== PF3D7_1319400 Uncharacterized protein in Plasmodium falciparum ==

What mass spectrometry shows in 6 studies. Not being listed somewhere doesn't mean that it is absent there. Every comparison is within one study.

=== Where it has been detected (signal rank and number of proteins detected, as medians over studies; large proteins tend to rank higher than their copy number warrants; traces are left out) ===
• asexual blood stage (Plasmodium falciparum with Homo sapiens) | #1000 of 5900 (1 study)
• stage V gametocytes | #690 of 2300 (1 study)
• gametocytes | #1300 of 3300 (2 studies, 1200 to 1400)
• cultured cells | #1700 of 3800 (2 studies, 1500 to 1800)

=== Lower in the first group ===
• GID2 knockout vs wild type [Plasmodium falciparum parasites in cultured human red blood cells, whole cell lysate]: 1.6× (n=5)
• DPL deletion vs wild type, day 12 [Plasmodium falciparum IGP2 gametocytes in cultured human red blood cells]: 2.3× (n=4)

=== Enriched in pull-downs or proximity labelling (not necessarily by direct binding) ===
• PfSAMS-GFP-BirA pull-down vs wild-type NF54 control pull-down [streptavidin pull-downs from schizont-stage Plasmodium falciparum NF54 parasites cultured in human erythrocytes]: quantified only in PfSAMS BioID (n=3)